== Homo sapiens Ataxin-2-like protein (ATXN2L) (entries 1 to 264 of 1056) ==

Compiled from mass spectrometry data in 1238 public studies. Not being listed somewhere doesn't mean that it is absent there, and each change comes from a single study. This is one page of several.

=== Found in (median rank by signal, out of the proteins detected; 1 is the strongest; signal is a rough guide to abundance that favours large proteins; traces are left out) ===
- cancer cell lines  no. 240 of 7300 (1 study)
- RC-K8 cells  no. 280 of 7800 (1 study)
- embryoid bodies  no. 290 of 7200 (1 study)
- NALM-6 cells  no. 330 of 8100 (1 study)
- T2 cells  no. 270 of 4700 (1 study)
- GSC456 glioblastoma stem cells  no. 370 of 7000 (1 study)
- 1BR3-hTERT cells  no. 380 of 7400 (1 study)
- cultured breast cell line  no. 390 of 6900 (1 study)
- fibroblasts (Homo sapiens with Human betaherpesvirus 5)  no. 380 of 6900 (1 study)
- breast cell lines  no. 230 of 2300 (1 study)
- MCF7 and T47D cells  no. 410 of 7400 (1 study)
- Huh7 cells (Homo sapiens with MERS coronavirus)  no. 400 of 6900 (1 study)
- Huh7 cells (Homo sapiens with SARS coronavirus)  no. 400 of 6500 (1 study)
- JJN-3 cells  no. 460 of 8400 (1 study)
- KBM-7 cells  no. 450 of 7500 (1 study)
- giant cell tumor of bone cells  no. 440 of 7000 (1 study)
- MD55A3 cells  no. 460 of 7700 (1 study)
- luminal progenitor cells  no. 410 of 5800 (1 study)
- AC16 cells (Homo sapiens with Severe acute respiratory syndrome coronavirus 2)  no. 360 of 4400 (1 study)
- SCC13 cells  no. 360 of 4400 (1 study)
- OCI-Ly1 cells  no. 500 of 7900 (1 study)
- hESC-derived organoids  no. 490 of 7200 (1 study)
- osteosarcoma cells  no. 500 of 7100 (1 study)
- urothelial cells  no. 520 of 7500 (1 study)
- BeWo b30 cells  no. 380 of 4000 (1 study)
- Ewing sarcoma cells  no. 520 of 7300 (1 study)
- U1 cells (Homo sapiens with Human immunodeficiency virus 1)  no. 490 of 6400 (1 study)
- urothelial cells (Homo sapiens with BK polyomavirus)  no. 560 of 7500 (1 study)
- D283 Med cells  no. 630 of 9600 (1 study)
- iPSC-derived neuronal cells  no. 560 of 7600 (1 study)
- lymphoma cell lines  no. 620 of 9100 (1 study)
- A549 cells (Homo sapiens with Simian adenovirus Y25 with Severe acute respiratory syndrome coronavirus 2)  no. 520 of 6400 (1 study)
- MRC-5 cells (Homo sapiens with Simian adenovirus Y25 with Severe acute respiratory syndrome coronavirus 2)  no. 500 of 5900 (1 study)
- 1321N1 cells  no. 690 of 11000 (1 study)
- SNU-C5 cells (Homo sapiens with Escherichia coli)  no. 640 of 9100 (1 study)
- bone marrow mesenchymal stem cells  no. 560 of 7100 (1 study)
- ovarian clear cell carcinoma cells  no. 530 of 6100 (1 study)
- SNU-C5 cells  no. 610 of 8000 (1 study)
- naive pluripotent stem cells  no. 450 of 4300 (1 study)
- LS180 cells  no. 720 of 11000 (1 study)
- Huh7 cells (Homo sapiens with Severe acute respiratory syndrome coronavirus 2)  no. 530 of 5900 (2 studies, 360 to 700)
- NCI-H1568 cells  no. 590 of 7200 (1 study)
- 293T cells (Homo sapiens with Severe acute respiratory syndrome coronavirus 2)  no. 610 of 7600 (1 study)
- MOLT-4 cells  no. 530 of 5600 (2 studies, 370 to 690)
- OVCAR-8 cells  no. 550 of 6000 (3 studies, 460 to 1200)
- MEL202 R625G-DEG cells  no. 630 of 7900 (1 study)
- kidney tubular epithelial cells  no. 690 of 9200 (1 study)
- KM12L4a cells  no. 540 of 5600 (1 study)
- Hep3B2.1-7 cells  no. 580 of 6600 (1 study)
- PNT1A cells  no. 530 of 5300 (1 study)
- LM2 cells  no. 630 of 7400 (1 study)
- RERF-LC-KJ cells  no. 420 of 3300 (1 study)
- fibroblasts (Homo sapiens with human cytomegalovirus)  no. 600 of 6600 (1 study)
- NCI-H929 cells  no. 710 of 8500 (1 study)
- SD-1 cells  no. 580 of 5700 (1 study)
- iPSC-derived neural cells  no. 710 of 8300 (1 study)
- RS4;11 cells  no. 600 of 5800 (1 study)
- pancreatic cancer cells  no. 630 of 6300 (3 studies, 190 to 1500)
- RKO cells  no. 580 of 5200 (9 studies, middle half 390 to 740)
- Mast97 cells  no. 750 of 8700 (1 study)
- tumor  no. 640 of 6200 (1 study)
- MAST109 cells  no. 750 of 8700 (1 study)
- SK-N-SH cells (Homo sapiens with Severe acute respiratory syndrome coronavirus 2)  no. 550 of 4600 (1 study)
- mesenchymal stem cells  no. 650 of 6300 (3 studies, 460 to 1300)
- HEL cells  no. 610 of 5500 (1 study)
- renal proximal tubular epithelial cells (Homo sapiens with BK polyomavirus)  no. 720 of 7500 (1 study)
- LP-1 cells  no. 750 of 8100 (1 study)
- stem cell-derived cerebral organoids  no. 620 of 5600 (1 study)
- UT-7 cells  no. 640 of 5900 (1 study)
- WM-266-4 cells  no. 420 of 2500 (1 study)
- SaOS-2 cells  no. 630 of 5400 (2 studies, 430 to 830)
- LM3 cells  no. 620 of 5300 (1 study)
- HUVEC-CS cells  no. 670 of 5900 (1 study)
- K029A cells  no. 710 of 6600 (1 study)
- SEM cells  no. 790 of 8100 (1 study)
- MM6 cells  no. 680 of 5900 (1 study)
- SKOV3-IP1 cells  no. 700 of 6300 (1 study)
- renal proximal tubular epithelial cells  no. 770 of 7500 (1 study)
- testis  no. 670 of 5700 (1 study)
- pancreatic cancer cell lines  no. 530 of 3500 (1 study)
- BJ-5ta cells  no. 720 of 6400 (1 study)
- HFFF-TERT fibroblasts (Homo sapiens with Human betaherpesvirus 5)  no. 750 of 7000 (2 studies, 520 to 990)
- trophectoderm-like cells  no. 840 of 8600 (1 study)
- lymphoblastoid cells  no. 540 of 3600 (2 studies, 320 to 770)
- A-498 cells  no. 660 of 5300 (2 studies, 550 to 780)
- PL-21 cells  no. 690 of 5700 (1 study)
- HK-2 cells (Homo sapiens with Severe acute respiratory syndrome coronavirus 2)  no. 600 of 4300 (1 study)
- A431/CCKBR cells  no. 550 of 3500 (1 study)
- embryonic stem cells  no. 780 of 7100 (6 studies, 370 to 1200)
- U937 cells  no. 710 of 5800 (5 studies, 590 to 1400)
- T24 cells  no. 620 of 4400 (4 studies, 130 to 1500)
- medulloblastoma tumor  no. 850 of 8300 (1 study)
- SET-2 cells  no. 720 of 5900 (1 study)
- SKM-1 cells  no. 730 of 6000 (1 study)
- OPM-2 cells  no. 860 of 8100 (1 study)
- Flp-In T-REx 293 cells  no. 880 of 8300 (1 study)
- telencephalic organoids  no. 740 of 5900 (1 study)
- KMS-34 cells  no. 660 of 4700 (1 study)
- LNCaP AI cells  no. 800 of 6700 (1 study)
- H9 embryonic stem cells  no. 660 of 4600 (1 study)
- PLB-985 cells  no. 750 of 5900 (1 study)
- NB1 cells  no. 890 of 8300 (2 studies, 510 to 1300)
- HCCLM3 cells  no. 750 of 5800 (1 study)
- CHME3 cells  no. 600 of 3800 (1 study)
- Mono-Mac-6 cells  no. 760 of 6000 (1 study)
- 293T cells  no. 720 of 5400 (2 studies, 620 to 830)
- GP2d cells  no. 780 of 6200 (1 study)
- dermal microvascular endothelial cells  no. 810 of 6700 (2 studies, 800 to 820)
- 22Rv1 cells  no. 710 of 5100 (8 studies, middle half 500 to 1000)
- Panc 10.05 cells  no. 740 of 5500 (1 study)
- fibroblasts (Homo sapiens with Murine respirovirus)  no. 850 of 7300 (1 study)
- MelJuSo cells  no. 710 of 5000 (2 studies, 670 to 750)
- Jurkat cells  no. 750 of 5600 (19 studies, middle half 620 to 1000)
- SK-N-BE(2) cells  no. 810 of 6600 (2 studies, 790 to 830)
- A549-hACE2 cells (Homo sapiens with Severe acute respiratory syndrome coronavirus 2)  no. 820 of 6700 (1 study)
- EBC-1 cells  no. 710 of 5000 (2 studies, 440 to 980)
- LS1034 cells  no. 890 of 7900 (1 study)
- HCT-15 cells  no. 780 of 5900 (2 studies, 190 to 1400)
- A549 cells (Homo sapiens with Influenza A virus)  no. 850 of 7100 (4 studies, 710 to 950)
- pericytes (Homo sapiens with Severe acute respiratory syndrome coronavirus 2)  no. 820 of 6500 (1 study)
- Flp-In 293 cells  no. 890 of 7700 (1 study)
- mammary epithelial and breast cancer cell lines  no. 670 of 4300 (1 study)
- HEL92.1.7 cells  no. 780 of 5800 (1 study)
- A375 cells  no. 780 of 5800 (15 studies, middle half 540 to 950)
- SK-N-BE(2) cells (Homo sapiens with Human alphaherpesvirus 3)  no. 770 of 5600 (1 study)
- KG-1a cells  no. 800 of 6000 (1 study)
- HaCaT cells (Homo sapiens with Human alphaherpesvirus 1)  no. 790 of 5800 (1 study)
- pancreatic neuroendocrine neoplasm  no. 870 of 7000 (1 study)
- KM12 cells  no. 770 of 5500 (2 studies, 720 to 820)
- Calu-3 cells (Homo sapiens with Severe acute respiratory syndrome coronavirus 2)  no. 890 of 7400 (4 studies, 670 to 2300)
- HFFF2 cells (Homo sapiens with Human betaherpesvirus 5)  no. 860 of 6800 (1 study)
- osteoblasts  no. 880 of 7100 (1 study)
- LX-2 cells  no. 890 of 7300 (2 studies, 630 to 1200)
- mesangial cells  no. 870 of 6800 (1 study)
- HPB-ALL cells  no. 600 of 3200 (1 study)
- ChiPS4 cells  no. 660 of 3900 (1 study)
- Calu-3 cells  no. 920 of 7400 (2 studies, 850 to 990)
- OCI-AML2 cells  no. 830 of 6100 (1 study)
- A549-hACE2 cells  no. 880 of 6700 (1 study)
- A2780 cells  no. 840 of 6100 (4 studies, 260 to 1000)
- induced pluripotent stem cells  no. 900 of 7000 (20 studies, middle half 640 to 1200)
- WM239A cells  no. 910 of 7200 (1 study)
- SIG-M5 cells  no. 820 of 5800 (1 study)
- DU145 cells  no. 850 of 6200 (2 studies, 450 to 1300)
- pericytes (Homo sapiens with Human immunodeficiency virus 1 with Severe acute respiratory syndrome coronavirus 2)  no. 870 of 6500 (1 study)
- QH cells  no. 650 of 3500 (1 study)
- OKF6/TERT1 cells  no. 700 of 4100 (1 study)
- NT2-D1 cells  no. 760 of 4800 (1 study)
- KG-1 cells  no. 850 of 6000 (1 study)
- NT2 cells  no. 860 of 6100 (2 studies, 590 to 1100)
- SNU-423 cells  no. 900 of 6600 (1 study)
- VL-17A cells  no. 870 of 6100 (1 study)
- NCI-H292 cells  no. 860 of 6000 (1 study)
- ACH-3P cells  no. 570 of 2600 (1 study)
- HLE-B3 cells  no. 760 of 4600 (1 study)
- OCI-AML5 cells  no. 850 of 5900 (1 study)
- HT-1080 cells  no. 790 of 5000 (5 studies, 440 to 2200)
- Ewing sarcoma xenograft tumors (Homo sapiens with Mus musculus)  no. 840 of 5600 (1 study)
- CD34+ hematopoietic stem/progenitor cells  no. 940 of 7000 (1 study)
- SW620 cells  no. 910 of 6500 (5 studies, 540 to 1400)
- HCT116 cells  no. 800 of 5100 (34 studies, middle half 640 to 1100)
- HFE145 cells  no. 550 of 2400 (1 study)
- HAP1 cells  no. 940 of 7000 (11 studies, middle half 770 to 1200)
- colon cancer cells  no. 880 of 6100 (1 study)
- Caco-2 cells (Homo sapiens with Severe acute respiratory syndrome coronavirus 2)  no. 800 of 5100 (4 studies, 710 to 910)
- iPSC-derived astrocytes (Homo sapiens with JC polyomavirus)  no. 990 of 7600 (1 study)
- OE33 cells  no. 770 of 4600 (2 studies, 460 to 1100)
- HFFF-TERT fibroblasts (Homo sapiens with Vaccinia virus)  no. 950 of 6900 (2 studies, 680 to 1200)
- A549 cells  no. 900 of 6200 (32 studies, middle half 670 to 1300)
- OECM-1 cells  no. 940 of 6700 (1 study)
- EA.hy926 cells  no. 1000 of 7900 (2 studies, 940 to 1100)
- lentoid bodies  no. 1100 of 8700 (1 study)
- HFFF-TERT fibroblasts  no. 960 of 6900 (2 studies, 710 to 1200)
- SNU-387 cells  no. 920 of 6300 (2 studies, 500 to 1300)
- A549 cells (Homo sapiens with Influenza B virus)  no. 840 of 5300 (1 study)
- Caco-2 cells  no. 840 of 5200 (5 studies, 170 to 2600)
- foreskin fibroblasts  no. 810 of 4900 (2 studies, 480 to 1100)
- medulloblastoma  no. 1000 of 7700 (2 studies, 830 to 1200)
- SK-MEL-239 cells  no. 800 of 4700 (1 study)
- HEK293 cells  no. 890 of 5700 (50 studies, middle half 740 to 1200)
- JeKo-1 cells  no. 870 of 5500 (1 study)
- THP-1 cells (Homo sapiens with Semliki Forest virus)  no. 820 of 4900 (1 study)
- AGS cells  no. 850 of 5300 (3 studies, 820 to 860)
- Ramos cells  no. 790 of 4500 (5 studies, 510 to 860)
- PSN1 cells  no. 1100 of 8900 (1 study)
- KCNR cells  no. 1100 of 8700 (1 study)
- A549-ACE2 cells (Homo sapiens with Severe acute respiratory syndrome coronavirus 2)  no. 890 of 5700 (3 studies, 340 to 990)
- low-grade serous ovarian carcinoma cell lines  no. 880 of 5500 (1 study)
- 2102Ep cells  no. 670 of 3200 (1 study)
- BT-549 cells  no. 910 of 5900 (4 studies, 540 to 1600)
- HPNE cells  no. 840 of 4900 (1 study)
- neural stem cell spheroids  no. 610 of 2600 (1 study)
- KARPAS-45 cells  no. 690 of 3400 (1 study)
- tumor pericytes  no. 890 of 5600 (1 study)
- SW48 cells  no. 700 of 3400 (1 study)
- MM.1S cells  no. 900 of 5600 (8 studies, middle half 650 to 1300)
- NCM460 cells  no. 440 of 1300 (1 study)
- motor cortex  no. 670 of 3000 (1 study)
- LOUCY cells  no. 730 of 3600 (1 study)
- U-87 MG cells  no. 1000 of 7400 (3 studies, 600 to 1100)
- A549-ACE2 cells (Homo sapiens with Severe acute respiratory syndrome-related coronavirus)  no. 920 of 5700 (1 study)
- ML-2 cells  no. 930 of 5800 (1 study)
- THP-1 cells  no. 810 of 4400 (20 studies, middle half 650 to 1100)
- HEK293T cells (Homo sapiens with Human immunodeficiency virus 2)  no. 350 of 820 (1 study)
- MOLT-16 cells  no. 710 of 3400 (1 study)
- gastric cancer cell lines  no. 1100 of 7500 (1 study)
- neural stem cells  no. 1100 of 8400 (2 studies, 830 to 1400)
- HEK293T cells  no. 860 of 4900 (49 studies, middle half 580 to 1300)
- SQ20B cells  no. 700 of 3200 (1 study)
- T-REx-293 cells  no. 1000 of 7100 (2 studies, 750 to 1300)
- K562 cells  no. 950 of 5900 (23 studies, middle half 640 to 1200)
- A549-ACE2 cells  no. 930 of 5700 (3 studies, 460 to 1000)
- UM-UC-3 cells  no. 800 of 4100 (2 studies, 700 to 900)
- DLD-1 cells  no. 770 of 3800 (9 studies, middle half 690 to 1300)
- ME-1 cells  no. 940 of 5800 (1 study)
- hTERT RPE-1 cells  no. 1100 of 7100 (3 studies, 670 to 2000)
- PEER cells  no. 730 of 3400 (1 study)
- HMC3 cells  no. 1100 of 8100 (2 studies, 980 to 1300)
- TT cells  no. 1100 of 8100 (1 study)
- A1847 cells  no. 840 of 4400 (1 study)
- A549 cells (Homo sapiens with Human adenovirus C serotype 5)  no. 940 of 5600 (1 study)
- retinal pigment epithelium  no. 1100 of 7100 (1 study)
- NBL-S cells  no. 790 of 3900 (1 study)
- RD cells  no. 1100 of 7700 (2 studies, 1100 to 1200)
- C-28/I2 cells  no. 790 of 3800 (1 study)
- iPSC-derived neurons  no. 1000 of 6800 (6 studies, 690 to 2100)
- Panc-1 cells  no. 960 of 5600 (8 studies, middle half 760 to 1200)
- SCC61 cells  no. 730 of 3300 (1 study)
- JSQ-3 cells  no. 730 of 3300 (1 study)
- ACHN cells  no. 750 of 3400 (1 study)
- PANC-1 and stellate cell co-culture  no. 600 of 2200 (1 study)
- urothelial tumor cells  no. 780 of 3700 (1 study)
- CCRF-CEM cells  no. 780 of 3600 (1 study)
- Expi293F cells  no. 750 of 3400 (1 study)
- SK-MEL-2 cells  no. 1000 of 6600 (1 study)
- 143B cells  no. 870 of 4500 (1 study)
- ECRF24 cells  no. 740 of 3300 (1 study)
- TEX cells  no. 1100 of 6800 (1 study)
- SeAx cells  no. 770 of 3500 (1 study)
- ALL-SIL cells  no. 750 of 3300 (1 study)
- EOL-1 cells  no. 1000 of 5900 (1 study)
- hematopoietic stem cells  no. 770 of 3500 (1 study)
- AC16 cells  no. 1100 of 6500 (2 studies, 1000 to 1100)
- SK-OV-3 cells  no. 770 of 3400 (6 studies, 280 to 1600)
- neurons  no. 1000 of 5800 (1 study)
- P12-ICHIKAWA cells  no. 760 of 3300 (1 study)
- VCaP cells  no. 1000 of 6300 (2 studies, 1000 to 1100)
- SUM159PT cells  no. 990 of 5600 (6 studies, 490 to 1800)
- iPSC-derived myoblasts  no. 1000 of 5700 (1 study)
- induced neurons  no. 1000 of 5900 (5 studies, 380 to 2000)
- synovial fibroblasts  no. 850 of 4100 (2 studies, 520 to 1200)
- LS174T cells  no. 920 of 4700 (2 studies, 710 to 1100)
- spleen  no. 760 of 3200 (1 study)
- SW480 cells  no. 1100 of 6700 (8 studies, middle half 680 to 1200)
- B-ALL cells  no. 570 of 1800 (1 study)
- cultured cancer cells  no. 1200 of 8300 (1 study)
- GAMG cells  no. 1100 of 7000 (2 studies, 790 to 1500)
- double-positive cells  no. 1000 of 5800 (1 study)
- HSB-2 cells  no. 780 of 3300 (1 study)
- EGI-1 cells  no. 1000 of 5800 (1 study)
- MRC-5 cells  no. 940 of 4700 (2 studies, 560 to 1300)
- H1299 cells  no. 1200 of 7300 (3 studies, 1000 to 1400)
- bladder cancer cell lines  no. 950 of 4900 (1 study)
- neural progenitor cells  no. 1100 of 6500 (4 studies, 890 to 1300)